## N-methyl-L-tryptophan oxidase (solA), Escherichia coli [P40874]

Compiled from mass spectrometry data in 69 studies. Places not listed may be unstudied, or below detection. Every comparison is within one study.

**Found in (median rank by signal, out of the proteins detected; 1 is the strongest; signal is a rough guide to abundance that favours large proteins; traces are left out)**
- cultured cells (Escherichia coli with Piromyces finnis) | rank 390 of 1600 (1 study)
- cultured cells (Escherichia coli with Escherichia virus T7) | rank 760 of 2700 (1 study)
- cultured cells | rank 730 of 1800 (57 studies, middle half 570 to 890)
- adhered cells | rank 660 of 1000 (1 study)
- biofilm | rank 1100 of 2100 (2 studies, 1000 to 1100)
- cultured cells (Escherichia coli with Escherichia phage hildybeyeler) | rank 1300 of 2400 (1 study)
- biofilm (Proteus mirabilis with Escherichia coli) | rank 2300 of 5300 (1 study)
- biofilm (Proteus mirabilis with Escherichia coli with Enterococcus faecalis) | rank 2400 of 5700 (1 study)

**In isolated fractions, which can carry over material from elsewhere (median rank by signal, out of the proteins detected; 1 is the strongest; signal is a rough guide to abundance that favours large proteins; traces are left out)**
- culture medium (Escherichia phage lambda with Escherichia coli) | rank 210 of 1500 (1 study)
- cultured cells, soluble fraction | rank 470 of 2100 (1 study)

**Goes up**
- hfq deletion vs wild type [Escherichia coli K-12 MG1655 cells grown in Gutnick minimal medium and nitrogen-starved for 24 h]: 1.8× (n=3)
- 5x rnpA49 amplification vs rnpA49 parent, both at 40 C [Escherichia coli K-12 MG1655 cultures]: 1.4× (n=2)
- 0.95 mM glyphosate from start (chronic) vs vehicle control [Escherichia coli K-12 MG1655 cultures in minimal medium]: 1.5× (n=3)
- EPEC-1 infection (2 h) vs uninfected [human SNU-C5 colorectal cancer cells]: 13× (n=2)
- EPEC-2 infection (2 h) vs uninfected [human SNU-C5 colorectal cancer cells]: 11× (n=2)
- EPEC-1 TirAA infection (2 h) vs uninfected [human SNU-C5 colorectal cancer cells]: 16× (n=2)

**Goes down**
- periplasmic hGH production (DsbA signal peptide) vs empty vector [Escherichia coli W3110 Δrha cells carrying a rhamnose-inducible expression vector, grown in LB]: quantified only in empty vector (n=3)
- periplasmic hGH production (Hbp signal peptide) vs empty vector [Escherichia coli W3110 Δrha cells carrying a rhamnose-inducible expression vector, grown in LB]: 2.7× (n=3)
- 90 min outgrowth vs stationary phase (0 min) [Escherichia coli K-12 cells growing in LB]: 8.2× (n=2)
- exponential phase vs lag phase [OOPS interphase (protein-RNA adducts) from UV-cross-linked Escherichia coli K-12 DH5α cells grown in M9LB medium]: 1.4× (n=3)
- sdsR deletion vs wild type [Escherichia coli K-12 MG1655 cells grown in Gutnick minimal medium and nitrogen-starved for 24 h]: 1.8× (n=3)
- glucose plus casamino acids vs glucose only, wild type [Escherichia coli BW25113 cells grown in M9 minimal medium]: 1.6× (n=3)
- glucose plus casamino acids vs glucose only, argR deletion [Escherichia coli BW25113 cells grown in M9 minimal medium]: 1.6× (n=3)
- glucose plus casamino acids vs glucose only, strain LY177 [Escherichia coli cells grown in M9 minimal medium]: 1.9× (n=3)

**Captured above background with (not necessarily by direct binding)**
- PL10 probe enrichment vs DMSO [probe-labelled proteins enriched from live Escherichia coli K12 ΔpdxJ cells]: 2.5× (n=3)